== STR16 – Thiosulfate sulfurtransferase 16, chloroplastic, Arabidopsis thaliana ==

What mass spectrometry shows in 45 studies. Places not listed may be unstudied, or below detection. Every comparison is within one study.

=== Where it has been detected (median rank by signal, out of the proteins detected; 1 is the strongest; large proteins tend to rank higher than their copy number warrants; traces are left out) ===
- leaf  #1000 of 2700 (10 studies, middle half 720 to 1500)
- seed  #1400 of 4600 (2 studies, 450 to 2300)
- dry seed  #1100 of 2800 (1 study)
- shoot  #1700 of 4400 (3 studies, 1300 to 3700)
- whole plant  #1800 of 4800 (4 studies, 1200 to 2200)
- seedling  #1700 of 4300 (17 studies, middle half 860 to 1900)
- root  #1900 of 4500 (3 studies, 1700 to 2600)
- rosette  #1400 of 2500 (3 studies, 640 to 3100)
- cultured cells  #2000 of 3500 (1 study)
- leaf epidermis (Arabidopsis thaliana with Fusarium graminearum)  #2200 of 3600 (1 study)
- leaf epidermis  #2200 of 3700 (1 study)

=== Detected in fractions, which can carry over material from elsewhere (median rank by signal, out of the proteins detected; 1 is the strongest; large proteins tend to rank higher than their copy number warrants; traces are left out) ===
- hypocotyl, cytosol  #280 of 2900 (1 study)

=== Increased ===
- Cvi-0 vs Col-0, imbibed seeds, monosomal fraction — seeds of Arabidopsis thaliana accession Cvi-0 vs seeds of Arabidopsis thaliana accession Col-0 — 1.9× (n=3)
- Cvi-0 vs Col-0, imbibed seeds, polysomal fraction — seeds of Arabidopsis thaliana accession Cvi-0 vs seeds of Arabidopsis thaliana accession Col-0 — 3.7× (n=3)
- lincomycin vs untreated, in Col-0 — 6-day-old Arabidopsis thaliana Col-0 seedlings — 2.2× (n=3)
- light-grown vs dark-grown — Arabidopsis thaliana cell suspension cultures — 2.3× (n=4)
- carbon starvation vs control with carbon — Arabidopsis thaliana Col-0 plants — 1.6× (n=4)

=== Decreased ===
- phosphate vs phosphate-starved — Arabidopsis thaliana suspension cell cultures — 2.4× (n=4)
- phosphite vs phosphate-starved — Arabidopsis thaliana suspension cell cultures — 2× (n=4)
- pNHP1 line vs wild type — leaves of 28-day-old Arabidopsis thaliana plants — 1.8× (n=3)
- pNHP2 line vs wild type — leaves of 28-day-old Arabidopsis thaliana plants — 1.7× (n=3)
- 48 h vs 26 h after imbibition — seeds of Arabidopsis thaliana Col-0 — 2.1× (n=3)